SAUSA300_1978 (Ferric hydroxamate receptor), Staphylococcus aureus

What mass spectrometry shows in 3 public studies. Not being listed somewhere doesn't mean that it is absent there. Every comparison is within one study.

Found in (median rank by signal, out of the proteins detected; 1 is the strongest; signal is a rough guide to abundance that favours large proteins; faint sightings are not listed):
- cultured cells [no. 1300 of 1900 (1 study)]

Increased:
- 500 µM 2,2-dipyridyl (6 h) vs untreated, in Staphylococcus aureus USA300 LAC wild-type cells grown in TSB: 16x (n=3)
- 6 h vs 3 h of growth, in secreted proteins from Staphylococcus aureus USA300 LAC cultures grown in TSB: 3.9x (n=4)
- growth on bovine serum vs growth on BHI, in Staphylococcus aureus JE2 (MRSA) cultures grown on agar: 7.3x (n=5)
- growth in milk vs growth on BHI, in Staphylococcus aureus JE2 (MRSA) cultures grown on agar: 15x (n=5)
- growth in milk vs growth on bovine serum, in Staphylococcus aureus JE2 (MRSA) cultures grown on agar: 2.2x (n=5)